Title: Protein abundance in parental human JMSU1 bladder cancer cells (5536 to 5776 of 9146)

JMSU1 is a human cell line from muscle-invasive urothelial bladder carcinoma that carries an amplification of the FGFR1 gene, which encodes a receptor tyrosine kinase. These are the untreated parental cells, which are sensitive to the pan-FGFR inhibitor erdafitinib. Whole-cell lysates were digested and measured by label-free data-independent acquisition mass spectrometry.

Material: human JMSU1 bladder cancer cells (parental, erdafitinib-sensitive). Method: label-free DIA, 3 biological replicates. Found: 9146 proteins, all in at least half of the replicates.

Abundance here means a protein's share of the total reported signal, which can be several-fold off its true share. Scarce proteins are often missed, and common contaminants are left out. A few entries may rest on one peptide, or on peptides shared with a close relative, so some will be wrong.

rank,gene name,protein name,abundance (ppm),detected in
5536,SCAI,Protein SCAI,45,3/3
5537,IMMP2L,Mitochondrial inner membrane protease subunit 2,45,3/3
5538,CDKN2C,Cyclin-dependent kinase 4 inhibitor C,45,3/3
5539,JAGN1,Protein jagunal homolog 1,45,3/3
5540,SCCPDH,Saccharopine dehydrogenase-like oxidoreductase,45,3/3
5541,GRK6,G protein-coupled receptor kinase 6,45,3/3
5542,LIMCH1,LIM and calponin homology domains-containing protein 1,45,3/3
5543,ADAT1,tRNA-specific adenosine deaminase 1,45,3/3
5544,INPP4B,Inositol polyphosphate 4-phosphatase type II,45,3/3
5545,KATNA1,Katanin p60 ATPase-containing subunit A1,45,3/3
5546,USF1,Upstream stimulatory factor 1,44,3/3
5547,TRMT10A,tRNA methyltransferase 10 homolog A,44,3/3
5548,ABHD12,Lysophosphatidylserine lipase ABHD12,44,3/3
5549,MADD,MAP kinase-activating death domain protein,44,3/3
5550,EIF2D,Eukaryotic translation initiation factor 2D,44,3/3
5551,STXBP4,Syntaxin-binding protein 4,44,3/3
5552,PKN3,Serine/threonine-protein kinase N3,44,3/3
5553,GAS2L3,GAS2-like protein 3,44,3/3
5554,ASCC1,Activating signal cointegrator 1 complex subunit 1,44,3/3
5555,NUDT16L1,Tudor-interacting repair regulator protein,44,3/3
5556,ZNRF2,E3 ubiquitin-protein ligase ZNRF2,44,3/3
5557,C9orf78,Splicing factor C9orf78,44,3/3
5558,RCL1,RNA 3'-terminal phosphate cyclase-like protein,44,3/3
5559,SAV1,Protein salvador homolog 1,44,3/3
5560,SMAD4,Mothers against decapentaplegic homolog 4,44,3/3
5561,MOCOS,Molybdenum cofactor sulfurase,44,3/3
5562,TXNDC15,Thioredoxin domain-containing protein 15,44,3/3
5563,CDCA5,Sororin,44,3/3
5564,ASTE1,Single-strand DNA endonuclease ASTE1,44,3/3
5565,POM121,Nuclear envelope pore membrane protein POM 121,44,3/3
5566,MRPL22,Large ribosomal subunit protein uL22m,44,3/3
5567,TDRD3,Tudor domain-containing protein 3,44,3/3
5568,COMMD7,COMM domain-containing protein 7,44,3/3
5569,MAD2L2,Mitotic spindle assembly checkpoint protein MAD2B,44,3/3
5570,PAFAH1B2,Platelet-activating factor acetylhydrolase IB subunit alpha2,44,3/3
5571,SLX9,Ribosome biogenesis protein SLX9 homolog,44,3/3
5572,HIBADH,"3-hydroxyisobutyrate dehydrogenase, mitochondrial",44,3/3
5573,ARRB2,Beta-arrestin-2,44,3/3
5574,ZDHHC5,Palmitoyltransferase ZDHHC5,44,3/3
5575,B4GALT7,"Beta-1,4-galactosyltransferase 7",44,3/3
5576,MSRB2,"Methionine-R-sulfoxide reductase B2, mitochondrial",44,3/3
5577,LRRC45,Leucine-rich repeat-containing protein 45,44,3/3
5578,TACC2,Transforming acidic coiled-coil-containing protein 2,44,3/3
5579,CDC25B,M-phase inducer phosphatase 2,44,3/3
5580,SLC38A10,Solute carrier family 38 member 10,44,3/3
5581,SATB1,DNA-binding protein SATB1,44,3/3
5582,AGO3,Protein argonaute-3,44,3/3
5583,CBLL1,E3 ubiquitin-protein ligase Hakai,44,3/3
5584,AMFR,E3 ubiquitin-protein ligase AMFR,44,3/3
5585,INSR,Insulin receptor,44,3/3
5586,FYTTD1,UAP56-interacting factor,44,3/3
5587,CKAP2L,Cytoskeleton-associated protein 2-like,44,3/3
5588,RPUSD2,Pseudouridylate synthase RPUSD2,44,3/3
5589,DCAF5,DDB1- and CUL4-associated factor 5,44,3/3
5590,SLC12A6,Solute carrier family 12 member 6,44,3/3
5591,FEM1B,Protein fem-1 homolog B,44,3/3
5592,PEX26,Peroxisome assembly protein 26,44,3/3
5593,NDUFB8,"NADH dehydrogenase [ubiquinone] 1 beta subcomplex subunit 8, mitochondrial",44,3/3
5594,MCM8,DNA helicase MCM8,44,3/3
5595,PLCL2,Inactive phospholipase C-like protein 2,44,3/3
5596,OCIAD2,OCIA domain-containing protein 2,44,3/3
5597,POU2F2,"POU domain, class 2, transcription factor 2",44,3/3
5598,MAN1B1,"Endoplasmic reticulum mannosyl-oligosaccharide 1,2-alpha-mannosidase",44,3/3
5599,MRPL14,Large ribosomal subunit protein uL14m,44,3/3
5600,MYCBP,c-Myc-binding protein,44,3/3
5601,MBD2,Methyl-CpG-binding domain protein 2,44,3/3
5602,FBXO9,F-box only protein 9,44,3/3
5603,EMC6,ER membrane protein complex subunit 6,43,3/3
5604,PNO1,RNA-binding protein PNO1,43,3/3
5605,TUB,Tubby protein homolog,43,3/3
5606,MED8,Mediator of RNA polymerase II transcription subunit 8,43,3/3
5607,TADA2B,Transcriptional adapter 2-beta,43,3/3
5608,FAM120C,Constitutive coactivator of PPAR-gamma-like protein 2,43,3/3
5609,CIAO1,Probable cytosolic iron-sulfur protein assembly protein CIAO1,43,3/3
5610,ADPGK,ADP-dependent glucokinase,43,3/3
5611,ZRANB2,Zinc finger Ran-binding domain-containing protein 2,43,3/3
5612,ZNF451,E3 SUMO-protein ligase ZNF451,43,3/3
5613,TRNAU1AP,tRNA selenocysteine 1-associated protein 1,43,3/3
5614,QTRT1,Queuine tRNA-ribosyltransferase catalytic subunit 1,43,3/3
5615,ATXN1,Ataxin-1,43,3/3
5616,DPCD,Protein DPCD,43,3/3
5617,TRIM27,Zinc finger protein RFP,43,3/3
5618,UPRT,Uracil phosphoribosyltransferase homolog,43,3/3
5619,MTFMT,"Methionyl-tRNA formyltransferase, mitochondrial",43,3/3
5620,THG1L,Probable tRNA(His) guanylyltransferase,43,3/3
5621,ODF2,Outer dense fiber protein 2,43,3/3
5622,EPHA5,Ephrin type-A receptor 5,43,3/3
5623,IDH2,"Isocitrate dehydrogenase [NADP], mitochondrial",43,3/3
5624,ASAP3,"Arf-GAP with SH3 domain, ANK repeat and PH domain-containing protein 3",43,3/3
5625,EDRF1,Erythroid differentiation-related factor 1,43,3/3
5626,KLHL9,Kelch-like protein 9,43,3/3
5627,LRIG3,Leucine-rich repeats and immunoglobulin-like domains protein 3,43,3/3
5628,UEVLD,Ubiquitin-conjugating enzyme E2 variant 3,43,3/3
5629,COX11,"Cytochrome c oxidase assembly protein COX11, mitochondrial",43,3/3
5630,THSD1,Thrombospondin type-1 domain-containing protein 1,43,3/3
5631,PITHD1,PITH domain-containing protein 1,43,3/3
5632,PPP1R16A,Protein phosphatase 1 regulatory subunit 16A,43,3/3
5633,REV3L,DNA polymerase zeta catalytic subunit,43,3/3
5634,NKIRAS2,NF-kappa-B inhibitor-interacting Ras-like protein 2,43,3/3
5635,SMARCC1,SWI/SNF complex subunit SMARCC1,43,3/3
5636,EIF1AD,Probable RNA-binding protein EIF1AD,43,3/3
5637,SLC26A2,Sulfate transporter,43,3/3
5638,GOLPH3,Golgi phosphoprotein 3,43,3/3
5639,CYP51A1,Lanosterol 14-alpha demethylase,43,3/3
5640,DNLZ,DNL-type zinc finger protein,43,3/3
5641,TSEN34,tRNA-splicing endonuclease subunit Sen34,43,3/3
5642,ZNF706,Zinc finger protein 706,43,3/3
5643,IREB2,Iron-responsive element-binding protein 2,43,3/3
5644,HOMEZ,Homeobox and leucine zipper protein Homez,43,3/3
5645,MAP4K5,Mitogen-activated protein kinase kinase kinase kinase 5,43,3/3
5646,TBC1D17,TBC1 domain family member 17,43,3/3
5647,BORCS5,BLOC-1-related complex subunit 5,43,3/3
5648,LDLRAP1,Low density lipoprotein receptor adapter protein 1,43,3/3
5649,SLC5A3,Sodium/myo-inositol cotransporter,43,3/3
5650,DGKH,Diacylglycerol kinase eta,43,3/3
5651,HLA-A,"HLA class I histocompatibility antigen, A alpha chain",43,3/3
5652,HFE,Hereditary hemochromatosis protein,43,3/3
5653,RPL7L1,Ribosomal protein uL30-like,43,3/3
5654,DDHD1,Phospholipase DDHD1,43,3/3
5655,UBXN2B,UBX domain-containing protein 2B,43,3/3
5656,SH3GLB2,Endophilin-B2,43,3/3
5657,EXOC6B,Exocyst complex component 6B,43,3/3
5658,TMEM259,Membralin,43,3/3
5659,CENPB,Major centromere autoantigen B,43,3/3
5660,LRRC8A,Volume-regulated anion channel subunit LRRC8A,43,3/3
5661,LZTS2,Leucine zipper putative tumor suppressor 2,43,3/3
5662,MRTFB,Myocardin-related transcription factor B,43,3/3
5663,PPP2R3B,Serine/threonine-protein phosphatase 2A regulatory subunit B'' subunit beta,43,3/3
5664,ASRGL1,Isoaspartyl peptidase/L-asparaginase,43,3/3
5665,ARAP3,"Arf-GAP with Rho-GAP domain, ANK repeat and PH domain-containing protein 3",43,3/3
5666,ABCC4,ATP-binding cassette sub-family C member 4,43,3/3
5667,POLR2I,DNA-directed RNA polymerase II subunit RPB9,43,3/3
5668,MECP2,Methyl-CpG-binding protein 2,43,3/3
5669,MRPL23,Large ribosomal subunit protein uL23m,43,3/3
5670,DENND4A,C-myc promoter-binding protein,43,3/3
5671,COX5B,"Cytochrome c oxidase subunit 5B, mitochondrial",43,3/3
5672,SLC25A25,Mitochondrial adenyl nucleotide antiporter SLC25A25,42,3/3
5673,SYAP1,Synapse-associated protein 1,42,3/3
5674,MRPS18B,Small ribosomal subunit protein mS40,42,3/3
5675,ISCU,Iron-sulfur cluster assembly enzyme ISCU,42,3/3
5676,WDR35,WD repeat-containing protein 35,42,3/3
5677,COMTD1,Catechol O-methyltransferase domain-containing protein 1,42,3/3
5678,NUDT4,Diphosphoinositol polyphosphate phosphohydrolase 2,42,3/3
5679,GNB2,Guanine nucleotide-binding protein G(I)/G(S)/G(T) subunit beta-2,42,3/3
5680,ALS2CL,ALS2 C-terminal-like protein,42,3/3
5681,FAM32A,Protein FAM32A,42,3/3
5682,SDSL,Serine dehydratase-like,42,3/3
5683,CHPF2,Chondroitin sulfate glucuronyltransferase,42,3/3
5684,TIFA,TRAF-interacting protein with FHA domain-containing protein A,42,3/3
5685,RRP8,Ribosomal RNA-processing protein 8,42,3/3
5686,ELF3,ETS-related transcription factor Elf-3,42,3/3
5687,MIER3,Mesoderm induction early response protein 3,42,3/3
5688,TAPT1,Transmembrane anterior posterior transformation protein 1 homolog,42,3/3
5689,DNAJC30,"DnaJ homolog subfamily C member 30, mitochondrial",42,3/3
5690,VPS29,Vacuolar protein sorting-associated protein 29,42,3/3
5691,TMEM115,Transmembrane protein 115,42,3/3
5692,ZNF410,Zinc finger protein 410,42,3/3
5693,TMED5,Transmembrane emp24 domain-containing protein 5,42,3/3
5694,UQCC1,Ubiquinol-cytochrome c reductase complex assembly factor 1,42,3/3
5695,ENO2,Gamma-enolase,42,3/3
5696,TRIT1,tRNA dimethylallyltransferase,42,3/3
5697,SCAF8,SR-related and CTD-associated factor 8,42,3/3
5698,TMEM131L,Transmembrane protein 131-like,42,3/3
5699,ZC2HC1A,Zinc finger C2HC domain-containing protein 1A,42,3/3
5700,ZNF511,Zinc finger protein 511,42,3/3
5701,MARS2,"Methionine--tRNA ligase, mitochondrial",42,3/3
5702,YKT6,Synaptobrevin homolog YKT6,42,3/3
5703,DPYD,Dihydropyrimidine dehydrogenase [NADP(+)],42,3/3
5704,AIFM2,Ferroptosis suppressor protein 1,42,3/3
5705,WDR81,WD repeat-containing protein 81,42,3/3
5706,GAS2L1,GAS2-like protein 1,42,3/3
5707,Q6ZSR9,Uncharacterized protein FLJ45252,42,3/3
5708,PISD,"Phosphatidylserine decarboxylase proenzyme, mitochondrial",42,3/3
5709,MPHOSPH10,U3 small nucleolar ribonucleoprotein protein MPP10,42,3/3
5710,PDZD8,PDZ domain-containing protein 8,42,3/3
5711,SMAP2,Stromal membrane-associated protein 2,42,3/3
5712,RABEP2,Rab GTPase-binding effector protein 2,42,3/3
5713,NEU3,Sialidase-3,42,3/3
5714,VAMP3,Vesicle-associated membrane protein 3,42,3/3
5715,TGFBR3,Transforming growth factor beta receptor type 3,42,3/3
5716,ABRAXAS2,BRISC complex subunit Abraxas 2,42,3/3
5717,CAMK4,Calcium/calmodulin-dependent protein kinase type IV,42,3/3
5718,CD81,CD81 antigen,42,3/3
5719,FIG4,Polyphosphoinositide phosphatase,42,3/3
5720,PSMB3,Proteasome subunit beta type-3,42,3/3
5721,LONP2,"Lon protease homolog 2, peroxisomal",42,3/3
5722,COMMD5,COMM domain-containing protein 5,42,3/3
5723,CCND1,G1/S-specific cyclin-D1,42,3/3
5724,SPARCL1,SPARC-like protein 1,42,3/3
5725,RDH11,Retinol dehydrogenase 11,42,3/3
5726,TIMM13,Mitochondrial import inner membrane translocase subunit Tim13,42,3/3
5727,BTBD1,BTB/POZ domain-containing protein 1,42,3/3
5728,TBC1D2B,TBC1 domain family member 2B,42,3/3
5729,MAGEF1,Melanoma-associated antigen F1,42,3/3
5730,TICRR,Treslin,42,3/3
5731,TRA2A,Transformer-2 protein homolog alpha,42,3/3
5732,RAB27A,Ras-related protein Rab-27A,42,3/3
5733,KDM8,Bifunctional peptidase and arginyl-hydroxylase JMJD5,42,3/3
5734,MROH1,Maestro heat-like repeat-containing protein family member 1,42,3/3
5735,MTCL2,Microtubule cross-linking factor 2,41,3/3
5736,ORAI1,Calcium release-activated calcium channel protein 1,41,3/3
5737,ATP6V1H,V-type proton ATPase subunit H,41,3/3
5738,MAGED1,Melanoma-associated antigen D1,41,3/3
5739,SREBF2,Sterol regulatory element-binding protein 2,41,3/3
5740,HCCS,Holocytochrome c-type synthase,41,3/3
5741,ATF7,Cyclic AMP-dependent transcription factor ATF-7,41,3/3
5742,TAGLN,Transgelin,41,3/3
5743,GNPTG,N-acetylglucosamine-1-phosphotransferase subunit gamma,41,3/3
5744,PI4K2B,Phosphatidylinositol 4-kinase type 2-beta,41,3/3
5745,CYP20A1,Cytochrome P450 20A1,41,3/3
5746,DEPDC1B,DEP domain-containing protein 1B,41,3/3
5747,SMYD5,Protein-lysine N-trimethyltransferase SMYD5,41,3/3
5748,TLE4,Transducin-like enhancer protein 4,41,3/3
5749,NFIA,Nuclear factor 1 A-type,41,3/3
5750,SH3BP1,SH3 domain-binding protein 1,41,3/3
5751,PRPSAP1,Phosphoribosyl pyrophosphate synthase-associated protein 1,41,3/3
5752,FBXO28,F-box only protein 28,41,3/3
5753,RAB12,Ras-related protein Rab-12,41,3/3
5754,ORC4,Origin recognition complex subunit 4,41,3/3
5755,TMEM160,Transmembrane protein 160,41,3/3
5756,CEP44,Centrosomal protein of 44 kDa,41,3/3
5757,NSRP1,Nuclear speckle splicing regulatory protein 1,41,3/3
5758,COL18A1,Collagen alpha-1(XVIII) chain,41,3/3
5759,TMTC3,Protein O-mannosyl-transferase TMTC3,41,3/3
5760,B3GALNT1,"UDP-GalNAc:beta-1,3-N-acetylgalactosaminyltransferase 1",41,3/3
5761,METTL9,Protein-L-histidine N-pros-methyltransferase,41,3/3
5762,SP1,Transcription factor Sp1,41,3/3
5763,PRAF2,PRA1 family protein 2,41,3/3
5764,PHF2,Lysine-specific demethylase PHF2,41,3/3
5765,TCF25,Ribosome quality control complex subunit TCF25,41,3/3
5766,PHC2,Polyhomeotic-like protein 2,41,3/3
5767,POU3F2,"POU domain, class 3, transcription factor 2",41,3/3
5768,AK5,Adenylate kinase isoenzyme 5,41,3/3
5769,NFIX,Nuclear factor 1 X-type,41,3/3
5770,HS1BP3,HCLS1-binding protein 3,41,3/3
5771,MAP9,Microtubule-associated protein 9,41,3/3
5772,LARP1B,La-related protein 1B,41,3/3
5773,ZNF316,Zinc finger protein 316,41,3/3
5774,KAT2A,Histone acetyltransferase KAT2A,41,3/3
5775,PTPDC1,Protein tyrosine phosphatase domain-containing protein 1,41,3/3
5776,KIF3C,Kinesin-like protein KIF3C,41,2/3